# Cracd Capping protein-inhibiting regulator of actin dynamics in Mus musculus

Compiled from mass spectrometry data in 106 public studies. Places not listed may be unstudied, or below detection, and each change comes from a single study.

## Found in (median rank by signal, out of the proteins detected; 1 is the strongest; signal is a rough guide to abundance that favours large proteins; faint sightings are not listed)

* cortical neurons (Mus musculus with West Nile virus)  #570 of 4800 (1 study)
* thalamus  #1500 of 8800 (1 study)
* round spermatids  #1500 of 6100 (2 studies, 1300 to 1700)
* cortical neurons  #1500 of 5800 (6 studies, 640 to 2500)
* embryo head  #1700 of 7400 (1 study)
* cortical cultures  #680 of 1100 (1 study)
* intestine  #1800 of 7600 (3 studies, 1400 to 3500)
* embryonic cerebral cortex  #1700 of 6200 (2 studies, 1500 to 2000)
* colon epithelium (Mus musculus with Citrobacter rodentium)  #1800 of 6300 (1 study)
* neural stem cells  #2100 of 6500 (2 studies, 1800 to 2300)
* intestinal crypts  #1600 of 4100 (1 study)
* testis  #2000 of 5500 (4 studies, 1300 to 3100)
* colon epithelial cells  #2300 of 7300 (2 studies, 1700 to 2900)
* inhibitory forebrain neurons  #1800 of 3800 (1 study)
* spinal cord stem cell cultures  #2100 of 4900 (1 study)
* neocortex  #2200 of 5100 (1 study)
* cultured hippocampal neurons  #2100 of 4400 (1 study)
* small intestine epithelium  #2200 of 4200 (2 studies, 1300 to 3000)
* cerebral cortex  #2700 of 6300 (5 studies, 1600 to 4200)
* brain  #2900 of 6700 (18 studies, middle half 2600 to 3600)
* B16-F10 cells  #3000 of 7400 (1 study)
* dentate gyrus  #2400 of 4700 (1 study)
* small intestine  #2600 of 5200 (1 study)
* striatum  #3200 of 7800 (3 studies, 2700 to 4800)
* hippocampal neurons  #3100 of 7300 (2 studies, 2400 to 3800)
* midbrain  #2700 of 5100 (1 study)
* Ba/F3 cells  #2900 of 5700 (1 study)
* neuroblastoma tumor  #3500 of 8200 (2 studies, 3000 to 4000)
* mast cells  #3200 of 6600 (1 study)
* hypothalamus  #3300 of 6700 (4 studies, 2400 to 3800)
* NIH-3T3 cells  #3400 of 6800 (1 study)
* hippocampus  #3100 of 5700 (10 studies, middle half 2200 to 3900)
* prefrontal cortex  #3200 of 5700 (2 studies, 2400 to 3900)
* alveolar macrophages  #2700 of 4000 (1 study)
* corpus callosum  #2800 of 4500 (1 study)
* somites  #3700 of 7500 (1 study)
* posterior presomitic mesoderm  #3700 of 7400 (1 study)
* primary neurons  #4200 of 9200 (1 study)
* intestinal epithelial cells  #3800 of 7300 (1 study)
* anterior presomitic mesoderm  #3900 of 7500 (1 study)
* liver  #4700 of 11000 (1 study)
* embryonic fibroblasts  #4000 of 7000 (2 studies, 2800 to 5200)
* jejunum  #4000 of 6700 (2 studies, 2300 to 5600)
* dorsal root ganglion  #4300 of 7600 (2 studies, 3200 to 5500)
* ileum  #4000 of 6100 (1 study)
* kidney  #5000 of 9400 (2 studies, 4500 to 5500)
* colon  #4300 of 6800 (2 studies, 3300 to 5300)
* cerebellum  #4400 of 6400 (2 studies, 3900 to 4800)
* spleen  #4900 of 8100 (2 studies, 4300 to 5400)
* forebrain  #5100 of 7600 (1 study)
* fibroblasts  #5400 of 7900 (1 study)

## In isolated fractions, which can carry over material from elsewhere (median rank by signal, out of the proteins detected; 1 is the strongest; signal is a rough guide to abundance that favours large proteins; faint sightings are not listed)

* C2C12 cells, nucleus  #1700 of 5800 (1 study)
* cerebral cortex, synaptoneurosomes  #2400 of 8600 (1 study)

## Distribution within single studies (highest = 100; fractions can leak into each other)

* brain 100, liver 36, kidney 25
* small intestine 100, brain 45, spleen 38, large intestine 35, down to lung 20
* fractions of neural stem cells: nucleus 100, whole 58, cytosol 47

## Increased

* Acly shRNA knockdown vs control — mouse C3H10T1/2 cells — 2.6-fold (n=3)
* C. rodentium-attached vs non-attached cells, wild-type infection at 6 dpi — EpCAM+ colonic epithelial cells sorted from distal colon of C57BL/6 mice — 1.6-fold (n=3)
* C. rodentium-attached vs non-attached cells, CRM12 infection at 6 dpi — EpCAM+ colonic epithelial cells sorted from distal colon of C57BL/6 mice — 1.4-fold (n=3)
* 96 h vs 0 h — mouse embryonic stem cell-derived gastruloids — quantified only in 96 h (n=3)
* 120 h vs 0 h — mouse embryonic stem cell-derived gastruloids — quantified only in 120 h (n=3)
* IL-4 vs untreated — cultured primary mouse mast cells — 3.1-fold (n=4)
* IgE and IL-4 vs untreated — cultured primary mouse mast cells — 3.7-fold (n=4)
* IL-4 and IL-33 vs untreated — cultured primary mouse mast cells — 1.5-fold (n=4)
* IgE, IL-4 and IL-33 vs untreated — cultured primary mouse mast cells — 1.7-fold (n=4)
* E15.5 vs E14 — neocortex lysate of CD-1 mice — 2-fold (n=3)
* round spermatids vs late diplotene spermatocytes — sorted male germ cells from mouse testis — 1.9-fold (n=3)

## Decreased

* 4 weeks vs 1 week of age — brain of C57BL/6J mice — 2.2-fold (n=9)
* day 3 vs day 0 of reprogramming, wild-type — mouse embryonic fibroblasts and early iPSC colonies during reprogramming with Yamanaka factors — 3.2-fold (n=3)
* day 3 vs day 0 of reprogramming, CYLD-deficient — mouse embryonic fibroblasts and early iPSC colonies during reprogramming with Yamanaka factors — 2.4-fold (n=3)
* Slc6a6 (TauT) knockout vs wild type — Lin-negative leukemia stem cells sorted from spleens of leukemic mice — 2.1-fold (n=5)
* IgE and IL-33 vs untreated — cultured primary mouse mast cells — 2.3-fold (n=4)
* Mov10l1 conditional knockout vs littermate control — testes of adult mice — 4.5-fold (n=5)

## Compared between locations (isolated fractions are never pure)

* kidney vs brain — Mus musculus — 4-fold lower (n=2)
* liver vs brain — Mus musculus — 2.8-fold lower (n=2)
* nucleus vs whole cell input — mouse neural stem cells — 1.6-fold higher (n=4)
* nucleus vs cytosol — mouse neural stem cells — 2.1-fold higher (n=4)
* epithelial cell-enriched fraction vs whole jejunum tissue — Mus musculus — 2.3-fold higher (n=9)

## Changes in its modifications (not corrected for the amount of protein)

* S1036 phosphorylation (Q5PR69): JAK2 V617F vs wild-type JAK2, both untreated — mouse Ba/F3 pro-B cells expressing JAK2 — 4.3-fold higher (n=4)
* S1036 phosphorylation (Q5PR69): EPO vs untreated, wild-type JAK2 — mouse Ba/F3 pro-B cells expressing JAK2 — 1.6-fold higher (n=4)
* S1036 phosphorylation (Q5PR69): ruxolitinib and EPO vs EPO alone, wild-type JAK2 — mouse Ba/F3 pro-B cells expressing JAK2 — 2-fold lower (n=4)
* S1037 phosphorylation (Q5PR69): MEK inhibitor vs DMSO — mouse Ba/F3 pro-B cells expressing JAK2 V617F — 1.7-fold lower (n=4)
* S1076 phosphorylation (Q5PR69): quizartinib (24 h) vs untreated — mouse Ba/F3 cells expressing FLT3-ITD with the insertion in the juxtamembrane domain — 2-fold lower (n=4)
* S1076 phosphorylation (Q5PR69): HBSS starvation (1 h) vs fed DMEM, in ULK1-re-expressing cells — ULK1/ULK2 double knockout mouse embryonic fibroblasts — 1.6-fold higher (n=5)
* S28 phosphorylation (Q5PR69): Ybx1 shRNA knockdown vs non-targeting shRNA — mouse Ba/F3 pro-B cells expressing JAK2 V617F — 1.7-fold higher (n=4)
* S493 phosphorylation (Q5PR69): HBSS starvation (1 h) vs fed DMEM, in ULK1-re-expressing cells — ULK1/ULK2 double knockout mouse embryonic fibroblasts — 1.8-fold higher (n=5)
* S510 phosphorylation (Q5PR69): HBSS starvation (1 h) vs fed DMEM, in ULK1-re-expressing cells — ULK1/ULK2 double knockout mouse embryonic fibroblasts — 2.2-fold higher (n=5)
* S571 phosphorylation (Q5PR69): JAK2 V617F vs wild-type JAK2, both untreated — mouse Ba/F3 pro-B cells expressing JAK2 — 2.7-fold higher (n=4)
* S571 phosphorylation (Q5PR69): EPO vs untreated, wild-type JAK2 — mouse Ba/F3 pro-B cells expressing JAK2 — quantified only in WT untreated (n=4)
* S571 phosphorylation (Q5PR69): HBSS starvation (1 h) vs fed DMEM, in ULK1-re-expressing cells — ULK1/ULK2 double knockout mouse embryonic fibroblasts — 6.3-fold higher (n=5)
* S571 phosphorylation (Q5PR69): pilocarpine-induced status epilepticus vs mock treatment, both 4 h after, diazepam given to both — hippocampus of adult male C57BL/6N mice — 1.4-fold higher (n=4)
* S7 phosphorylation (Q5PR69): Ybx1 shRNA knockdown vs non-targeting shRNA — mouse Ba/F3 pro-B cells expressing JAK2 V617F — 1.6-fold higher (n=4)
* S867 phosphorylation (Q5PR69): JAK2 V617F vs wild-type JAK2, both untreated — mouse Ba/F3 pro-B cells expressing JAK2 — 3.7-fold higher (n=4)
* S867 phosphorylation (Q5PR69): quizartinib (24 h) vs untreated — mouse Ba/F3 cells expressing FLT3-ITD with the insertion in the juxtamembrane domain — 2.1-fold lower (n=4)
* T1033 phosphorylation (Q5PR69): JAK2 V617F vs wild-type JAK2, both untreated — mouse Ba/F3 pro-B cells expressing JAK2 — 4.2-fold higher (n=4)
* T1033 phosphorylation (Q5PR69): ruxolitinib and EPO vs EPO alone, wild-type JAK2 — mouse Ba/F3 pro-B cells expressing JAK2 — 2-fold lower (n=4)
* T1033 phosphorylation (Q5PR69): MEK inhibitor vs DMSO — mouse Ba/F3 pro-B cells expressing JAK2 V617F — 1.8-fold lower (n=4)